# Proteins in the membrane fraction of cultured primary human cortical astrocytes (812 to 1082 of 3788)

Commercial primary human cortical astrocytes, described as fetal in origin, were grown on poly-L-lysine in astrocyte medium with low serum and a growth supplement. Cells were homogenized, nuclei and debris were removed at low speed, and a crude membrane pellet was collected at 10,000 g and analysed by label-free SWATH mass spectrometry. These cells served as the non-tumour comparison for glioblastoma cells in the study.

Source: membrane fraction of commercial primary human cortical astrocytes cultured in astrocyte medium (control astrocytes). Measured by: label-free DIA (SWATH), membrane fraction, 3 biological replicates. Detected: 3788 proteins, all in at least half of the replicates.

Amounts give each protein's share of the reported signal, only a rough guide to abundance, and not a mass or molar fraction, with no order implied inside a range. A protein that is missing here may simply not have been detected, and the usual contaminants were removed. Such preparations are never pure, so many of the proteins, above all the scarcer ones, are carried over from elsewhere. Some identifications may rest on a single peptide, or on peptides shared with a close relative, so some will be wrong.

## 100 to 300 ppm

| gene | annotated in |
| --- | --- |
| AASS | mitochondrion |
| ABCB7 | mitochondrion |
| ABCD3 | peroxisome |
| ABHD12 | endoplasmic reticulum |
| ACOT13 | cytoplasm and cytosol |
| ACOX1 | peroxisome |
| ACP2 | lysosome |
| ACTC1 | cytoplasm and cytoskeleton |
| ACTR1A | cytoplasm and cytoskeleton |
| ADH5 | cytoplasm |
| AFG3L2 | mitochondrion |
| AGK | mitochondrion |
| AGPAT3 | endoplasmic reticulum and nucleus |
| AHNAK2 | nucleus |
| AIFM1 | mitochondrion and cytoplasm |
| AKAP12 | cytoplasm and cell cortex |
| AKR1A1 | cytoplasm and cytosol |
| AKR1B1 | cytoplasm |
| ALDH1B1 | mitochondrion |
| ALDH9A1 | cytoplasm and cytosol |
| ALPL | cell membrane and extracellular vesicle membrane |
| ANP32A | nucleus and cytoplasm |
| ANTXR2 | cell membrane and endoplasmic reticulum |
| ARPC1B | cytoplasm and cytoskeleton |
| ATL3 | endoplasmic reticulum |
| ATP5PD | mitochondrion |
| ATP6V1A | cytoplasm and cytosol |
| BCAM | cell membrane |
| BCAT2 | mitochondrion |
| BTF3 | cytoplasm and nucleus |
| CACYBP | nucleus and cytoplasm |
| CAVIN3 | cytoplasm and membrane |
| CD9 | cell membrane and membrane |
| CDC37 | cytoplasm |
| CERS2 | endoplasmic reticulum |
| CFL2 | nucleus and cytoplasm |
| CISD2 | endoplasmic reticulum and mitochondrion |
| CLCN3 | early endosome membrane and late endosome membrane |
| CLCN7 | lysosome |
| CLIC4 | cytoplasm and cytoskeleton |
| CNN1 |  |
| CNP | membrane and melanosome |
| COL8A1 | secreted and extracellular space |
| COLGALT1 | endoplasmic reticulum |
| COPB1 | cytoplasm and Golgi |
| COX6B1 | mitochondrion |
| CPNE1 | nucleus and cytoplasm |
| CSPG4 | cell membrane and apical cell membrane |
| CUL5 | nucleus |
| CYB5B | mitochondrion |
| CYFIP1 | cytoplasm and perinuclear region |
| CYP51A1 | endoplasmic reticulum and microsome membrane |
| CYRIB | membrane and mitochondrion |
| DAD1 | endoplasmic reticulum |
| DAZAP1 | cytoplasm and nucleus |
| DDX3X | cell membrane and nucleus |
| DNAJA2 | membrane |
| DPM1 | endoplasmic reticulum |
| DST | cytoplasm and cytoskeleton |
| DYNC1I2 | cytoplasm and cytoskeleton |
| ECE1 | cell membrane |
| ECI1 | mitochondrion |
| EDF1 | cytoplasm and nucleus |
| EGFR | cell membrane and endoplasmic reticulum |
| EIF2S2 | cytoplasm and cytosol |
| EIF2S3 | cytoplasm and cytosol |
| EIF3A | cytoplasm |
| EIF3C | cytoplasm |
| EIF3D | cytoplasm |
| EIF4A2 |  |
| EIF4G2 |  |
| ELMOD2 |  |
| ENDOD1 | secreted |
| EPRS1 | cytoplasm and cytosol |
| ERAL1 | mitochondrion |
| ESYT2 | cell membrane and endoplasmic reticulum |
| EWSR1 | nucleus and cytoplasm |
| FAP | cell surface and cell membrane |
| FBL | nucleus and nucleolus |
| FDFT1 | endoplasmic reticulum |
| FDXR | mitochondrion |
| FKBP11 | membrane |
| FKBP1A | cytoplasm and cytosol |
| FKBP2 | endoplasmic reticulum |
| FLOT1 | cell membrane and endosome |
| FNDC3A | Golgi |
| FUBP1 | nucleus |
| FUBP3 | nucleus |
| FXR2 | cytoplasm and cytoplasmic ribonucleoprotein granule |
| GADD45GIP1 | mitochondrion and nucleus |
| GALNT7 | Golgi |
| GARS1 | cytoplasm and cell projection |
| GBE1 |  |
| GCLM |  |
| GCSH | mitochondrion |
| GGH | secreted and extracellular space |
| GJA1 | cell membrane and cell junction |
| GNA13 | cell membrane and melanosome |
| GSR | mitochondrion and cytoplasm |
| H1-10 | nucleus and chromosome |
| HARS1 | cytoplasm |
| HGS | cytoplasm and early endosome membrane |
| HIBCH | mitochondrion |
| HLA-B | cell membrane and endoplasmic reticulum |
| HLA-DRB1 | cell membrane and endoplasmic reticulum |
| HMGA2 | nucleus |
| HMGB3 | nucleus and chromosome |
| HP1BP3 | nucleus and chromosome |
| HSPA4 | cytoplasm |
| IARS1 | cytoplasm and cytosol |
| IDH1 | cytoplasm and cytosol |
| IDH3A | mitochondrion |
| IFI16 | nucleus and cytoplasm |
| IGF2BP1 | nucleus and cytoplasm |
| IMPDH2 | cytoplasm and nucleus |
| IPO5 | cytoplasm and nucleus |
| ITGB5 | cell membrane |
| IVD | mitochondrion |
| KARS1 | cytoplasm and cytosol |
| KIF5B | cytoplasm and cytoskeleton |
| KPNB1 | cytoplasm and nucleus |
| KTN1 | endoplasmic reticulum |
| LAMB1 | secreted and extracellular space |
| LAMTOR2 | late endosome membrane and lysosome |
| LAMTOR3 | late endosome membrane |
| LAP3 | cytoplasm |
| LASP1 | cytoplasm and cell cortex |
| LIN7C | cell membrane and basolateral cell membrane |
| LMF2 | endoplasmic reticulum |
| LMNB1 | nucleus |
| LRPAP1 | rough endoplasmic reticulum lumen and endoplasmic reticulum |
| LTA4H | cytoplasm |
| MACF1 | cytoplasm and cytoskeleton |
| MAGT1 | cell membrane and endoplasmic reticulum |
| MAN2A1 | Golgi |
| MANF | secreted and endoplasmic reticulum |
| MAPK15 | cytoplasm and cytoskeleton |
| MBNL2/MBNL1 | nucleus and cytoplasm |
| MICU1 | mitochondrion |
| MLEC | endoplasmic reticulum |
| MME | cell membrane |
| MOGS | endoplasmic reticulum |
| MOXD1 | endoplasmic reticulum |
| MRPL11 | mitochondrion |
| MRPL16 | mitochondrion |
| MRPL43 | mitochondrion |
| MRPS12 | mitochondrion |
| MRPS17 | mitochondrion |
| MSI2 | cytoplasm |
| MTCH1 | mitochondrion |
| MTHFD1L | mitochondrion |
| MYO6 | Golgi and nucleus |
| NAP1L4 | nucleus and cytoplasm |
| NARS1 | cytoplasm |
| NCKAP1 | cell membrane and cell projection |
| NDUFA12 | mitochondrion |
| NDUFA9 | mitochondrion |
| NDUFB4 | mitochondrion |
| NDUFS1 | mitochondrion |
| NDUFS3 | mitochondrion |
| NDUFS7 | mitochondrion |
| NDUFV1 | mitochondrion |
| NDUFV2 | mitochondrion |
| NOMO1 | endoplasmic reticulum |
| NRAS | cell membrane and Golgi |
| NSF | cytoplasm |
| P4HA1 | endoplasmic reticulum |
| P4HA2 | endoplasmic reticulum |
| PAFAH1B1 | cytoplasm and cytoskeleton |
| PARP1 | chromosome and nucleus |
| PCMT1 | cytoplasm and cytosol |
| PCYOX1 | lysosome |
| PDLIM4 | cytoplasm and cytoskeleton |
| PEX14 | peroxisome |
| PGAM5 | mitochondrion |
| PGRMC1 | microsome membrane and smooth endoplasmic reticulum membrane |
| PICALM | cell membrane and membrane |
| PLPP1 | cell membrane and apical cell membrane |
| PMPCB | mitochondrion |
| POR | endoplasmic reticulum |
| PPA1 | cytoplasm |
| PRKAR1A | cell membrane |
| PRMT1 | nucleus and nucleoplasm |
| PSMA1 | cytoplasm and nucleus |
| PSMA3 | cytoplasm and nucleus |
| PSMA6 | cytoplasm and nucleus |
| PSMA7 | cytoplasm and nucleus |
| PSMB1 | cytoplasm and nucleus |
| PSMD1 |  |
| PSMD11 | nucleus and cytoplasm |
| PTK7 | membrane and cell junction |
| PTMS |  |
| PTPN1 | endoplasmic reticulum |
| RAB1B | cytoplasm and membrane |
| RAB31 | Golgi and early endosome |
| RAB34 | cytoplasm and Golgi |
| RAB5A | cell membrane and early endosome membrane |
| RAI14 | cytoplasm and cytoskeleton |
| RALY | nucleus |
| RAP1B | cell membrane and cytoplasm |
| RARS1 | cytoplasm and cytosol |
| RBP1 | cytoplasm and lipid droplet |
| RFTN1 | cell membrane and cytoplasm |
| RHOG | cell membrane |
| ROMO1 | mitochondrion |
| RP2 | cell membrane and cell projection |
| RPL22L1 |  |
| RRM1 | cytoplasm |
| RSL1D1 | nucleus and nucleolus |
| RSU1 |  |
| RUVBL1 | nucleus and nucleoplasm |
| SAMM50 | mitochondrion and cytoplasm |
| SBDS | cytoplasm and nucleus |
| SCARA3 | endoplasmic reticulum and Golgi |
| SDHB | mitochondrion |
| SEC63 | endoplasmic reticulum |
| SIPA1 | nucleus and cytoplasm |
| SKIC8 | nucleus and cytoplasm |
| SLC12A4 | cell membrane |
| SLC25A13 | mitochondrion |
| SLC25A4 | mitochondrion and membrane |
| SLC30A7 | Golgi and cytoplasmic vesicle |
| SLC35B2 | Golgi |
| SLC44A2 | cell membrane and mitochondrion |
| SLC7A5 | apical cell membrane and cell membrane |
| SMAD3 | cytoplasm and nucleus |
| SMS |  |
| SNRPD2 | cytoplasm and cytosol |
| SNX12 | membrane |
| SOD2 | mitochondrion |
| SRPRA | endoplasmic reticulum |
| SSB | nucleus |
| STAU1 | cytoplasm and rough endoplasmic reticulum |
| STOML2 | cell membrane and mitochondrion |
| STRAP | cytoplasm and nucleus |
| STT3B | endoplasmic reticulum |
| STX5 | endoplasmic reticulum and Golgi |
| SUCLG2 | mitochondrion |
| SYNGR2 | cytoplasmic vesicle membrane and cytoplasmic vesicle |
| TALDO1 | nucleus and cytoplasm |
| TAPBP | endoplasmic reticulum |
| TBCD | cell junction and tight junction |
| TICAM2 | cytoplasm and Golgi |
| TIMP3 | secreted and extracellular space |
| TM9SF2 | endosome membrane and Golgi |
| TMA7 |  |
| TMCO1 | endoplasmic reticulum and Golgi |
| TMED2 | cytoplasmic vesicle membrane and cytoplasmic vesicle |
| TOLLIP | cytoplasm and endosome |
| TOMM70 | mitochondrion |
| TPBG | cell membrane |
| TPD52L2 |  |
| TPP1 | lysosome and melanosome |
| TRMT10C | mitochondrion |
| TSFM | mitochondrion |
| TUBB2B | cytoplasm and cytoskeleton |
| TWF2 | cytoplasm and cytoskeleton |
| TXNDC17 | cytoplasm |
| TXNRD1 | cytoplasm and nucleus |
| UBE2L3 | nucleus and cytoplasm |
| UBE2N | nucleus and cytoplasm |
| UQCRFS1 | mitochondrion |
| UQCRQ | mitochondrion |
| VAPB | endoplasmic reticulum |
| VLDLR | cell membrane and membrane |
| VPS26A | cytoplasm and endosome membrane |
| VPS29 | cytoplasm and membrane |
| VPS35 | cytoplasm and membrane |
| YARS1 | cytoplasm and nucleus |
| YTHDF2 | cytoplasm and cytosol |
| ZYX | cytoplasm and cytoskeleton |